## Streptomyces coelicolor SCO1366 (Transcription regulator PadR N-terminal domain-containing protein)

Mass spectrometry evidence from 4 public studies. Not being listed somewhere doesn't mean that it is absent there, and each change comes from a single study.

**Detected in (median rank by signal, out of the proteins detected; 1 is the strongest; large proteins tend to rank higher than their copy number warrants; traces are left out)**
- cultured cells | rank 1000 of 1900 (4 studies, 900 to 1200)

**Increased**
- 41 h vs 29 h after inoculation (after vs before phosphate depletion) [mycelium of Streptomyces coelicolor M145 from batch fermentations]: 3.5x (n=3)
- 65 h vs 33 h after inoculation (after vs before phosphate depletion) [mycelium of Streptomyces coelicolor M1152 from batch fermentations]: 2.4x (n=3)
- strain 2H1A vs wild type [Streptomyces coelicolor colonies grown on SFM agar]: 3.2x (n=3)
- strain 2H1I vs wild type [Streptomyces coelicolor colonies grown on SFM agar]: 8.9x (n=3)
- strain 8H1B vs wild type [Streptomyces coelicolor colonies grown on SFM agar]: 3.3x (n=3)
- strain 9H1A vs wild type [Streptomyces coelicolor colonies grown on SFM agar]: 3.8x (n=3)
- strain 9H1B vs wild type [Streptomyces coelicolor colonies grown on SFM agar]: 4x (n=3)
- atrA overexpression vs empty vector, both in scbA deletion strain, 27 h [Streptomyces coelicolor A3(2) scbA deletion strains grown on solid 79NG medium]: 1.7x (n=3)

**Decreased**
- M1152 vs M145 at 33 h after inoculation [mycelium of Streptomyces coelicolor M1152 from batch fermentations vs mycelium of Streptomyces coelicolor M145 from batch fermentations]: 1.8x (n=3)